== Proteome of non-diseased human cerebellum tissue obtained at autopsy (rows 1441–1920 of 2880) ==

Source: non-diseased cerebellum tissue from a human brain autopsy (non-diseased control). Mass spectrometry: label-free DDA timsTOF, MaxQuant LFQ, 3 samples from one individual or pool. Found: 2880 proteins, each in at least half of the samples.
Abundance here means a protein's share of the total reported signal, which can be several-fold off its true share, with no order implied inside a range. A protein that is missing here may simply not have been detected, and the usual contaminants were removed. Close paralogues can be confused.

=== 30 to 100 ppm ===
  AAAS
  AAK1
  ABCD3
  ABHD12
  ACHE
  ACOX1
  ACSL3
  ACTN1
  ACTR3B
  ACY1
  ACYP1
  ADAM10
  ADSS2
  AGL
  AGO2
  AGT
  AHCYL2
  AIDA
  AIP
  AK2
  ALCAM
  ALDH1B1
  ALS2
  AMER2
  ANP32A
  ANXA1
  ANXA11
  AP1G1
  AP3S1
  API5
  APLP2
  APOOL
  APPL2
  ARFGEF3
  ARFIP1
  ARHGAP21
  ARHGAP26
  ARHGEF33
  ARSA
  ARVCF
  ATAD3A
  ATG3
  ATG4B
  ATOX1
  ATP5PF
  ATP6V1G1
  ATP9A
  BAG3
  BAG6
  BANF1
  BCAP29
  BCKDHA
  BCL2L13
  BCS1L
  BLMH
  BRAF
  BROX
  BRSK2
  BTBD17
  BUB3
  C11orf54
  C11orf68
  CA7
  CACNG2
  CAMK1D
  CAMK2A
  CAMKK2
  CAPG
  CAPN5
  CARHSP1
  CARMIL1
  CARMIL2
  CBLN1
  CCDC47
  CCS
  CD38
  CD99L2
  CDK5
  CDS1
  CEP170
  CHCHD3
  CHMP3
  CHMP5
  CHORDC1
  CHP1
  CIRBP
  CLIP2
  CLPTM1
  CLYBL
  CNPY2
  COA3
  COMT
  COPS5
  COPS7A
  COPS8
  COQ3
  COQ5
  COQ6
  CORO1A
  CORO1B
  CPNE1
  CPNE6
  CPPED1
  CTBP2
  CTPS2
  CUL1
  CUL4B
  CYB5A
  CYB5R1
  CYTH2
  CZIB
  D2HGDH
  DAG1
  DBT
  DCLK1
  DCTN3
  DCUN1D1
  DDOST
  DDX19A
  DDX3X
  DENR
  DGKG
  DGUOK
  DMD
  DMTN
  DNAJB4
  DNAJB6
  DNPEP
  DPP3
  DYNC1I2
  ECHDC1
  ECI2
  EEA1
  EFHD2
  EIF1AX/EIF1AY
  EIF2S3/EIF2S3B
  ENO3
  EPB41L5
  EPS8L2
  ERGIC1
  ESYT2
  EXOC1
  EXOC4
  EXOG
  F3
  FAAH
  FABP3
  FAF2
  FAM107B
  FAM171A2
  FARP1
  FAT2
  FDXR
  FGA
  FGG
  FKBP8
  FLNA
  FNBP1
  FOLH1/FOLH1B
  FSD1
  FUBP1
  FXN
  FYN
  G6PD
  GABRA6
  GABRB2
  GABRG2
  GAD1
  GAD2
  GALK1
  GATM
  GBA1
  GDPD1
  GFUS
  GGA1
  GIT1
  GOLGA7
  GPD1
  GRIA2
  GRIA4
  GRK2
  GSK3A
  GYS1
  H2AZ2/H2AZ1
  HACD2
  HAPLN2
  HAPLN4
  HARS1
  HLA-A
  HM13
  HMGCL
  HNMT
  HNRNPA1/HNRNPA1L2
  HNRNPAB
  HNRNPR
  HP/HPR
  HPX
  HSD17B8
  HTRA2
  HTT
  HUWE1
  HYCC2
  IAH1
  INPP4A
  IST1
  ITGB8
  ITSN1
  JAGN1
  JAM2
  KCNIP4
  KHDRBS1
  KIT
  KYAT1
  KYAT3
  LAMTOR2
  LCMT1
  LCP1
  LGALS3BP
  LGI1
  LIMA1
  LNPEP
  LRRC57
  LRRC8A
  LSM8
  LYPLA1
  LZIC
  MADD
  MAP1S
  MAP2K4
  MECP2
  MECR
  METTL26
  MFF
  MGST1
  MLF2
  MOB4
  MPDU1
  MTAP
  MTSS2
  MYG1
  MYO1C
  NACA
  NAGK
  NAMPT
  NAP1L5
  NCAN
  NCS1
  NCSTN
  NDUFAB1
  NDUFAF3
  NDUFAF4
  NDUFV3
  NEU3
  NFS1
  NHLRC2
  NIBAN2
  NISCH
  NIT1
  NME3
  NMT1
  NPLOC4
  NRBP1
  NRIP2
  NRXN1
  NRXN2
  NUCB2
  NUP54
  OGA
  OGDHL
  OSBPL2
  OSTF1
  PBXIP1
  PCNP
  PDAP1
  PEX14
  PFAS
  PFDN4
  PGM2
  PGM2L1
  PGP
  PITRM1
  PLCB1
  PLCB4
  PLCD3
  PLXNB1
  PMP2
  POMGNT2
  POR
  PPFIA3
  PPIF
  PPM1B
  PPP1CB
  PPP1R1B
  PPP2R5C
  PPP6C
  PREX1
  PRKAA1
  PRKAR2B
  PRKCB
  PRKRA
  PRNP
  PSAP
  PSIP1
  PSMA4
  PSMC2
  PSMC4
  PSMC5
  PSMD11
  PSMD13
  PSMD14
  PSMD4
  PSMD5
  PSMD6
  PSME1
  PSME2
  PSMF1
  PTGR2
  PTP4A2
  PTPN11
  PTPN23
  PURB
  RAB11FIP5
  RAB31
  RAB33B
  RAB37
  RAB39B
  RABGAP1
  RANBP1
  RAP2B
  RAPGEF4
  RBMX
  RBX1
  RCN2
  RDH11
  RDH14
  RELCH
  RER1
  RETREG2
  RFTN2
  RGN
  RGS17
  RHEB
  RHOT1
  RMDN1
  RMDN3
  RNPEP
  RP2
  RPLP0/RPLP0P6
  RPLP2
  RPN2
  RPS13
  RPS14
  RPS15
  RPS15A
  RPS16
  RPS18
  RPS5
  RPS6KA1
  RPS7
  RRAGA/RRAGB
  RRAGC
  RUSF1
  RYR2
  S100A10
  S1PR1
  SACM1L
  SAFB
  SAR1B
  SBDS
  SCAI
  SCN2B
  SDCBP
  SDHC
  SDR39U1
  SEC13
  SEC31A
  SEPTIN10
  SERPINB1
  SEZ6L2
  SF3A1
  SGTA
  SH3GLB1
  SIAE
  SLC16A1
  SLC25A25
  SLC25A27
  SLC25A46
  SLC41A3
  SLC4A10
  SLC6A11
  SLC8A1
  SLIRP
  SLK
  SLTM
  SMPDL3B
  SNAP29
  SNRPA1
  SNRPD1
  SNTB1
  SNX1
  SNX27
  SNX3
  SNX30
  SNX5
  SNX6
  SPART
  SPTBN4
  SRM
  SRP9
  SSR1
  STIM1
  STK39
  STRN
  STX4
  STXBP3
  STXBP5
  SUB1
  SULT4A1
  SYAP1
  SYN3
  SYNCRIP
  SYT3
  TAF15
  TAGLN2
  TAMM41
  TBC1D17
  THOP1
  TIAM1
  TIMM13
  TLN1
  TMCO1
  TMEM205
  TMEM222
  TMEM68
  TMX1
  TNPO1
  TOLLIP
  TPP2
  TRIM32
  TRIO
  TRMT112
  TSFM
  TSG101
  TSNAX
  TTC7B
  TUBB6
  TUBG1/TUBG2
  TWF1
  TXN2
  TXNDC12
  TXNRD2
  UBA3
  UBASH3B
  UBE2O
  UBE2Z
  UBTD2
  UFD1
  UFM1
  UNC13A
  UNC13C
  UQCC1
  UQCC2
  USO1
  VAC14
  VARS1
  VCL
  VPS13A
  VPS45
  VPS4A
  VPS51
  WASHC4
  WBP2
  WDR44
  WDR47
  WDR48
  WDR82
  WNK1
  XKR7
  XPO1
  YBX1